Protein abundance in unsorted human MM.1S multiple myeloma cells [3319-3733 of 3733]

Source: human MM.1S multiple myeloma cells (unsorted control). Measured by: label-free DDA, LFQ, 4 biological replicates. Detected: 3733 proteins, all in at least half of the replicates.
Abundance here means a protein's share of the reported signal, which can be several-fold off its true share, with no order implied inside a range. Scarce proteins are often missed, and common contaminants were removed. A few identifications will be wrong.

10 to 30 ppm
symbol,description
AAMP,Angio-associated migratory cell protein
AAR2,Protein AAR2 homolog
ABCD3,ATP-binding cassette sub-family D member 3
ACTR10,Actin-related protein 10
ADAM8,Disintegrin and metalloproteinase domain-containing protein 8
AKT2,RAC-beta serine/threonine-protein kinase
AMPD2,AMP deaminase 2
APOBEC3G,DNA dC->dU-editing enzyme APOBEC-3G
ARFRP1,ADP-ribosylation factor-related protein 1
ARHGAP17,Rho GTPase-activating protein 17
ASCC1,Activating signal cointegrator 1 complex subunit 1
ASCC2,Activating signal cointegrator 1 complex subunit 2
ASDURF,ASNSD1 upstream open reading frame protein
ATF2,Cyclic AMP-dependent transcription factor ATF-2
ATP2C1,Calcium-transporting ATPase type 2C member 1
ATP6AP1,V-type proton ATPase subunit S1
ATXN2,Ataxin-2
AUH,"Methylglutaconyl-CoA hydratase, mitochondrial"
BLOC1S3,Biogenesis of lysosome-related organelles complex 1 subunit 3
BOD1L1,Biorientation of chromosomes in cell division protein 1-like 1
BORCS6,BLOC-1-related complex subunit 6
BPTF,Nucleosome-remodeling factor subunit BPTF
BSDC1,BSD domain-containing protein 1
C5orf22,UPF0489 protein C5orf22
C8orf33,UPF0488 protein C8orf33
CAMK2D,Calcium/calmodulin-dependent protein kinase type II subunit delta
CASC3,Protein CASC3
CASP2,Caspase-2
CBR4,3-oxoacyl-[acyl-carrier-protein] reductase
CBX8,Chromobox protein homolog 8
CCDC12,Coiled-coil domain-containing protein 12
CCDC93,Coiled-coil domain-containing protein 93
CCDC97,Coiled-coil domain-containing protein 97
CCNK,Cyclin-K
CDC16,Cell division cycle protein 16 homolog
CDK12,Cyclin-dependent kinase 12
CDK14,Cyclin-dependent kinase 14
CEP350,Centrosome-associated protein 350
CEP44,Centrosomal protein of 44 kDa
CERT1,Ceramide transfer protein
CHMP7,Charged multivesicular body protein 7
CKAP2,Cytoskeleton-associated protein 2
CLTCL1,Clathrin heavy chain 2
CMC1,COX assembly mitochondrial protein homolog
CMTR1,Cap-specific mRNA (nucleoside-2'-O-)-methyltransferase 1
COBLL1,Cordon-bleu protein-like 1
COG2,Conserved oligomeric Golgi complex subunit 2
COG5,Conserved oligomeric Golgi complex subunit 5
COQ5,"2-methoxy-6-polyprenyl-1,4-benzoquinol methylase, mitochondrial"
CPEB4,Cytoplasmic polyadenylation element-binding protein 4
CRK,Adapter molecule crk
CUL5,Cullin-5
CWC22,Pre-mRNA-splicing factor CWC22 homolog
CYB5R4,Cytochrome b5 reductase 4
CYLD,Ubiquitin carboxyl-terminal hydrolase CYLD
DAXX,Death domain-associated protein 6
DCAF7,DDB1- and CUL4-associated factor 7
DDX51,ATP-dependent RNA helicase DDX51
DENND10/DENND10P1,DENN domain-containing protein 10
DIP2B,Disco-interacting protein 2 homolog B
DNAJC21,DnaJ homolog subfamily C member 21
DST,Dystonin
DTNBP1,Dysbindin
DUSP22,Dual specificity protein phosphatase 22
DYNC1LI2,Cytoplasmic dynein 1 light intermediate chain 2
DYRK1A/DYRK1B,Dual specificity tyrosine-phosphorylation-regulated kinase 1A
EARS2,"Nondiscriminating glutamyl-tRNA synthetase EARS2, mitochondrial"
EFL1,Elongation factor-like GTPase 1
EFR3A,Protein EFR3 homolog A
EHBP1L1,EH domain-binding protein 1-like protein 1
EHHADH,Peroxisomal bifunctional enzyme
EIF4E3,Eukaryotic translation initiation factor 4E type 3
EIPR1,EARP and GARP complex-interacting protein 1
ELP2,Elongator complex protein 2
EMC3,ER membrane protein complex subunit 3
EMC7,Endoplasmic reticulum membrane protein complex subunit 7
ERAL1,"GTPase Era, mitochondrial"
EXOC5,Exocyst complex component 5
EXOC7,Exocyst complex component 7
EXOC8,Exocyst complex component 8
FAM118B,Protein FAM118B
FANCD2,Fanconi anemia group D2 protein
FAR1,Fatty acyl-CoA reductase 1
FCRLA,Fc receptor-like A
FNDC3B,Fibronectin type III domain-containing protein 3B
FOXK1,Forkhead box protein K1
GCC2,GRIP and coiled-coil domain-containing protein 2
GCLC,Glutamate--cysteine ligase catalytic subunit
GCLM,Glutamate--cysteine ligase regulatory subunit
GEMIN2,Gem-associated protein 2
GEMIN4,Gem-associated protein 4
GFER,FAD-linked sulfhydryl oxidase ALR
GFM2,"Ribosome-releasing factor 2, mitochondrial"
GK3/GK,Glycerol kinase 3
GLG1,Golgi apparatus protein 1
GLMN,Glomulin
GNL2,Nucleolar GTP-binding protein 2
GOLIM4,Golgi integral membrane protein 4
GOLM2,Protein GOLM2
GPC4,Glypican-4
GPD1L,Glycerol-3-phosphate dehydrogenase 1-like protein
GSTM2,Glutathione S-transferase Mu 2
GTF3C3,General transcription factor 3C polypeptide 3
HACL1,2-hydroxyacyl-CoA lyase 1
HECTD3,E3 ubiquitin-protein ligase HECTD3
HS2ST1,Heparan sulfate 2-O-sulfotransferase 1
HSD17B7,3-keto-steroid reductase/17-beta-hydroxysteroid dehydrogenase 7
IFRD1,Interferon-related developmental regulator 1
INCENP,Inner centromere protein
INTS12,Integrator complex subunit 12
INTS13,Integrator complex subunit 13
IRAK1,Interleukin-1 receptor-associated kinase 1
IRF2BPL,Probable E3 ubiquitin-protein ligase IRF2BPL
KAT7,Histone acetyltransferase KAT7
KIF21A,Kinesin-like protein KIF21A
KIF21B,Kinesin-like protein KIF21B
KLC2,Kinesin light chain 2
LSG1,Large subunit GTPase 1 homolog
LTV1,Protein LTV1 homolog
MAP7,Ensconsin
MAP7D1,MAP7 domain-containing protein 1
MBOAT1,Membrane-bound glycerophospholipid O-acyltransferase 1
MCRIP2,MAPK regulated corepressor interacting protein 2
MGMT,Methylated-DNA--protein-cysteine methyltransferase
MIER1,Mesoderm induction early response protein 1
MIOS,GATOR2 complex protein MIOS
MKI67,Proliferation marker protein Ki-67
MRM3,"rRNA methyltransferase 3, mitochondrial"
MRPL21,Large ribosomal subunit protein bL21m
MRPS10,Small ribosomal subunit protein uS10m
MRPS18C,Small ribosomal subunit protein bS18m
MSH3,DNA mismatch repair protein Msh3
MYEF2,Myelin expression factor 2
NAGA,Alpha-N-acetylgalactosaminidase
NBAS,NBAS subunit of NRZ tethering complex
NBN,Nibrin
NCAPD3,Condensin-2 complex subunit D3
NCAPG2,Condensin-2 complex subunit G2
NCK1,SH2/SH3 adapter protein NCK1
NCK2,Cytoplasmic protein NCK2
NCOR1,Nuclear receptor corepressor 1
NDC80,Kinetochore protein NDC80 homolog
NDUFA7,NADH dehydrogenase [ubiquinone] 1 alpha subcomplex subunit 7
NENF,Neudesin
NFKBIE,NF-kappa-B inhibitor epsilon
NKAP,NF-kappa-B-activating protein
NLN,"Neurolysin, mitochondrial"
NOA1,Nitric oxide-associated protein 1
NPTN,Neuroplastin
NR2C2AP,Nuclear receptor 2C2-associated protein
NUDT16,U8 snoRNA-decapping enzyme
NUDT9,"ADP-ribose pyrophosphatase, mitochondrial"
NXT1/NXT2,NTF2-related export protein 1
PAPOLA,Poly(A) polymerase alpha
PATL1,Protein PAT1 homolog 1
PCCB,"Propionyl-CoA carboxylase beta chain, mitochondrial"
PDE5A,"cGMP-specific 3',5'-cyclic phosphodiesterase"
PHF10,PHD finger protein 10
PI4K2B,Phosphatidylinositol 4-kinase type 2-beta
PLCG2,"1-phosphatidylinositol 4,5-bisphosphate phosphodiesterase gamma-2"
PLEKHO2,Pleckstrin homology domain-containing family O member 2
PLXNC1,Plexin-C1
POLE4,DNA polymerase epsilon subunit 4
POLR3B,DNA-directed RNA polymerase III subunit RPC2
POLR3C,DNA-directed RNA polymerase III subunit RPC3
PPFIA1,Liprin-alpha-1
PPM1F,Protein phosphatase 1F
PPP1R9B,Neurabin-2
PPP2R5A,Serine/threonine-protein phosphatase 2A 56 kDa regulatory subunit alpha isoform
PPP4R1,Serine/threonine-protein phosphatase 4 regulatory subunit 1
PPP4R3B,Serine/threonine-protein phosphatase 4 regulatory subunit 3B
PRCP,Lysosomal Pro-X carboxypeptidase
PRPF39,Pre-mRNA-processing factor 39
PSTPIP2,Proline-serine-threonine phosphatase-interacting protein 2
PTEN,"Phosphatidylinositol 3,4,5-trisphosphate 3-phosphatase and dual-specificity protein phosphatase PTEN"
QTRT2,Queuine tRNA-ribosyltransferase accessory subunit 2
RASA4B/RASA4,Ras GTPase-activating protein 4B
RCC1L,RCC1-like G exchanging factor-like protein
RENBP,N-acylglucosamine 2-epimerase
RFX1,MHC class II regulatory factor RFX1
RGS10,Regulator of G-protein signaling 10
RNASET2,Ribonuclease T2
RNF121/RNF175,E3 ubiquitin ligase RNF121
RNF7,RING-box protein 2
ROCK1,Rho-associated protein kinase 1
ROCK2,Rho-associated protein kinase 2
RPF2,Ribosome production factor 2 homolog
RPP40,Ribonuclease P protein subunit p40
RPTOR,Regulatory-associated protein of mTOR
RUFY3,Protein RUFY3
RXRB/RXRG,Retinoic acid receptor RXR-beta
SAMD1,Sterile alpha motif domain-containing protein 1
SAP130,Histone deacetylase complex subunit SAP130
SCAF8,SR-related and CTD-associated factor 8
SCFD2,Sec1 family domain-containing protein 2
SCLY,Selenocysteine lyase
SDAD1,Protein SDA1 homolog
SETD7,Histone-lysine N-methyltransferase SETD7
SHTN1,Shootin-1
SIRT1,NAD-dependent protein deacetylase sirtuin-1
SLAIN2,SLAIN motif-containing protein 2
SLBP,Histone RNA hairpin-binding protein
SLC25A24,Mitochondrial adenyl nucleotide antiporter SLC25A24
SLC27A2,Long-chain fatty acid transport protein 2
SLC33A1,Acetyl-coenzyme A transporter 1
SLU7,Pre-mRNA-splicing factor SLU7
SLX9,Ribosome biogenesis protein SLX9 homolog
SNF8,Vacuolar-sorting protein SNF8
SNTB2,Beta-2-syntrophin
SPAG7,Sperm-associated antigen 7
SPIN1,Spindlin-1
ST3GAL1,"CMP-N-acetylneuraminate-beta-galactosamide-alpha-2,3-sialyltransferase 1"
STAP1,Signal-transducing adaptor protein 1
STOM,Stomatin
STXBP3,Syntaxin-binding protein 3
SUGP1,SURP and G-patch domain-containing protein 1
SUZ12,Polycomb protein SUZ12
TAMM41,"Phosphatidate cytidylyltransferase, mitochondrial"
TBC1D17,TBC1 domain family member 17
TBC1D5,TBC1 domain family member 5
TDP2,Tyrosyl-DNA phosphodiesterase 2
TGOLN2,Trans-Golgi network integral membrane protein 2
THEM4,Acyl-coenzyme A thioesterase THEM4
TIFA,TRAF-interacting protein with FHA domain-containing protein A
TJAP1,Tight junction-associated protein 1
TMEM106B,Transmembrane protein 106B
TMEM165,Putative divalent cation/proton antiporter TMEM165
TMF1,TATA element modulatory factor
TNFRSF17,Tumor necrosis factor receptor superfamily member 17
TNKS1BP1,182 kDa tankyrase-1-binding protein
TOR1AIP2,Torsin-1A-interacting protein 2
TRAPPC6B,Trafficking protein particle complex subunit 6B
TRAPPC8,Trafficking protein particle complex subunit 8
TRIM26,Tripartite motif-containing protein 26
TRPT1,tRNA 2'-phosphotransferase 1
TTC19,"Tetratricopeptide repeat protein 19, mitochondrial"
TUT7,Terminal uridylyltransferase 7
TYMS,Thymidylate synthase
UAP1L1,UDP-N-acetylhexosamine pyrophosphorylase-like protein 1
UBE4B,Ubiquitin conjugation factor E4 B
UBR7,Putative E3 ubiquitin-protein ligase UBR7
USF1,Upstream stimulatory factor 1
USP10,Ubiquitin carboxyl-terminal hydrolase 10
USP28,Ubiquitin carboxyl-terminal hydrolase 28
USP48,Ubiquitin carboxyl-terminal hydrolase 48
UTP23,rRNA-processing protein UTP23 homolog
VCPIP1,Deubiquitinating protein VCPIP1
VEZF1,Vascular endothelial zinc finger 1
VPS26C,Vacuolar protein sorting-associated protein 26C
VPS53,Vacuolar protein sorting-associated protein 53 homolog
WASH6P,WAS protein family homolog 6
WASHC5,WASH complex subunit 5
WDR46,WD repeat-containing protein 46
WDR48,WD repeat-containing protein 48
YJU2,Splicing factor YJU2
ZC3H13,Zinc finger CCCH domain-containing protein 13
ZC3HC1,Zinc finger C3HC-type protein 1
ZGPAT,Zinc finger CCCH-type with G patch domain-containing protein
ZNF22,Zinc finger protein 22
ZNF24,Zinc finger protein 24
ZNF428,Zinc finger protein 428
ZNF460,Zinc finger protein 460
ZNF687,Zinc finger protein 687

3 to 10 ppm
symbol,description
ABCB10,"ATP-binding cassette sub-family B member 10, mitochondrial"
ABCB6,ATP-binding cassette sub-family B member 6
ACSL5,Long-chain-fatty-acid--CoA ligase 5
AKAP13,A-kinase anchor protein 13
ALDH4A1,"Delta-1-pyrroline-5-carboxylate dehydrogenase, mitochondrial"
ALG1,Chitobiosyldiphosphodolichol beta-mannosyltransferase
ARAP1,"Arf-GAP with Rho-GAP domain, ANK repeat and PH domain-containing protein 1"
ARHGEF18,Rho guanine nucleotide exchange factor 18
ARL2BP,ADP-ribosylation factor-like protein 2-binding protein
ASPH,Aspartyl/asparaginyl beta-hydroxylase
ATG13,Autophagy-related protein 13
ATG7,Ubiquitin-like modifier-activating enzyme ATG7
AVEN,Cell death regulator Aven
BAG3,BAG family molecular chaperone regulator 3
BAZ2A,Bromodomain adjacent to zinc finger domain protein 2A
BCL2L11,Bcl-2-like protein 11
BDH2,Dehydrogenase/reductase SDR family member 6
BLOC1S4,Biogenesis of lysosome-related organelles complex 1 subunit 4
CARMIL2,"Capping protein, Arp2/3 and myosin-I linker protein 2"
CCDC6,Coiled-coil domain-containing protein 6
CD320,CD320 antigen
CDC34,Ubiquitin-conjugating enzyme E2 R1
CENPC,Centromere protein C
CEP170,Centrosomal protein of 170 kDa
CEP43,Centrosomal protein 43
CHUK,Inhibitor of nuclear factor kappa-B kinase subunit alpha
CLCN3,H(+)/Cl(-) exchange transporter 3
CLGN,Calmegin
COG3,Conserved oligomeric Golgi complex subunit 3
COG4,Conserved oligomeric Golgi complex subunit 4
COMMD10,COMM domain-containing protein 10
DAGLB,Diacylglycerol lipase-beta
DDX49,Probable ATP-dependent RNA helicase DDX49
DGLUCY,"D-glutamate cyclase, mitochondrial"
DHODH,"Dihydroorotate dehydrogenase (quinone), mitochondrial"
DMAP1,DNA methyltransferase 1-associated protein 1
DSP,Desmoplakin
ECE1,Endothelin-converting enzyme 1
ERI3,ERI1 exoribonuclease 3
ERMP1,Endoplasmic reticulum metallopeptidase 1
EZH2,Histone-lysine N-methyltransferase EZH2
FAM133B/FAM133A,Protein FAM133B
FAM210A,Protein FAM210A
FASTKD5,"FAST kinase domain-containing protein 5, mitochondrial"
FBXO3,F-box only protein 3
GGPS1,Geranylgeranyl pyrophosphate synthase
GOLM1,Golgi membrane protein 1
GSK3A,Glycogen synthase kinase-3 alpha
GSS,Glutathione synthetase
HDAC7,Histone deacetylase 7
HECA,Headcase protein homolog
HECTD4,Probable E3 ubiquitin-protein ligase HECTD4
HINT3,Adenosine 5'-monophosphoramidase HINT3
IFIT5,Interferon-induced protein with tetratricopeptide repeats 5
IFRD2,Interferon-related developmental regulator 2
IRAK4,Interleukin-1 receptor-associated kinase 4
JAKMIP1,Janus kinase and microtubule-interacting protein 1
KAT8,Histone acetyltransferase KAT8
KDM4A,Lysine-specific demethylase 4A
KHDC4,KH homology domain-containing protein 4
KIF3A,Kinesin-like protein KIF3A
KNTC1,Kinetochore-associated protein 1
KRIT1,Krev interaction trapped protein 1
KYAT1,Kynurenine--oxoglutarate transaminase 1
MAPK9,Mitogen-activated protein kinase 9
MAPKAPK3,MAP kinase-activated protein kinase 3
MBOAT7,Membrane-bound acylglycerophosphatidylinositol O-acyltransferase MBOAT7
MED1,Mediator of RNA polymerase II transcription subunit 1
MINK1,Misshapen-like kinase 1
MLH1,DNA mismatch repair protein Mlh1
MTA1,Metastasis-associated protein MTA1
MTFR1L,Mitochondrial fission regulator 1-like
MTMR12,Myotubularin-related protein 12
MYD88,Myeloid differentiation primary response protein MyD88
NAA25,"N-alpha-acetyltransferase 25, NatB auxiliary subunit"
NADSYN1,Glutamine-dependent NAD(+) synthetase
NDUFAF7,"Protein arginine methyltransferase NDUFAF7, mitochondrial"
NEMF,Ribosome quality control complex subunit NEMF
NFATC2IP,NFATC2-interacting protein
NFIL3,Nuclear factor interleukin-3-regulated protein
NFXL1,NF-X1-type zinc finger protein NFXL1
NFYC,Nuclear transcription factor Y subunit gamma
NQO2,Ribosyldihydronicotinamide dehydrogenase [quinone]
NSL1,Kinetochore-associated protein NSL1 homolog
NSMCE2,E3 SUMO-protein ligase NSE2
NSRP1,Nuclear speckle splicing regulatory protein 1
OTUD4,OTU domain-containing protein 4
PAXX,Protein PAXX
PCCA,"Propionyl-CoA carboxylase alpha chain, mitochondrial"
PCMTD1,Protein-L-isoaspartate O-methyltransferase domain-containing protein 1
PHF8,Histone lysine demethylase PHF8
PHRF1,PHD and RING finger domain-containing protein 1
PIK3C2A,Phosphatidylinositol 4-phosphate 3-kinase C2 domain-containing subunit alpha
PLA2G15,Lysosomal phospholipase A and acyltransferase
POLR1B,DNA-directed RNA polymerase I subunit RPA2
POLR3F,DNA-directed RNA polymerase III subunit RPC6
POP4,Ribonuclease P protein subunit p29
PPHLN1,Periphilin-1
PTPN2,Tyrosine-protein phosphatase non-receptor type 2
RAB28,Ras-related protein Rab-28
RAB9A,Ras-related protein Rab-9A
RABGEF1,Rab5 GDP/GTP exchange factor
RAD9A,Cell cycle checkpoint control protein RAD9A
RB1,Retinoblastoma-associated protein
RBM24/RBM38,RNA-binding protein 24
RBM45,RNA-binding protein 45
RBM5,RNA-binding protein 5
RMND5A,E3 ubiquitin-protein transferase RMND5A
SCML2,Sex comb on midleg-like protein 2
SESN2,Sestrin-2
SH3KBP1,SH3 domain-containing kinase-binding protein 1
SNIP1,Smad nuclear-interacting protein 1
SP140L,Nuclear body protein SP140-like protein
SPECC1L,Cytospin-A
SPRYD3,SPRY domain-containing protein 3
STK33,Serine/threonine-protein kinase 33
STX3,Syntaxin-3
STXBP1,Syntaxin-binding protein 1
TANK,TRAF family member-associated NF-kappa-B activator
TBC1D13,TBC1 domain family member 13
TBC1D22A,TBC1 domain family member 22A
TELO2,Telomere length regulation protein TEL2 homolog
TENT4B,Terminal nucleotidyltransferase 4B
TJP1,Tight junction protein 1
TMUB1,Transmembrane and ubiquitin-like domain-containing protein 1
TNRC6B,Trinucleotide repeat-containing gene 6B protein
TOR1A,Torsin-1A
TPMT,Thiopurine S-methyltransferase
TRAF6,TNF receptor-associated factor 6
TRIM24,Transcription intermediary factor 1-alpha
TRIM56,E3 ubiquitin-protein ligase TRIM56
TSC2,Tuberin
TTI2,TELO2-interacting protein 2
TXNRD2,"Thioredoxin reductase 2, mitochondrial"
UBE2C,Ubiquitin-conjugating enzyme E2 C
UNK,RING finger protein unkempt homolog
USP24,Ubiquitin carboxyl-terminal hydrolase 24
VIRMA,Protein virilizer homolog
VPS50,Syndetin
WDHD1,WD repeat and HMG-box DNA-binding protein 1
WDR55,WD repeat-containing protein 55
WDR91,WD repeat-containing protein 91
WTAP,Pre-mRNA-splicing regulator WTAP
WWP2,NEDD4-like E3 ubiquitin-protein ligase WWP2
YME1L1,ATP-dependent zinc metalloprotease YME1L1
ZC3H7A,Zinc finger CCCH domain-containing protein 7A
ZC3H7B,Zinc finger CCCH domain-containing protein 7B
ZFAND2B,AN1-type zinc finger protein 2B
ZFAND5,AN1-type zinc finger protein 5
ZZEF1,Zinc finger ZZ-type and EF-hand domain-containing protein 1

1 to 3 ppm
gene,name
CENPB,Major centromere autoantigen B
LMO7,LIM domain only protein 7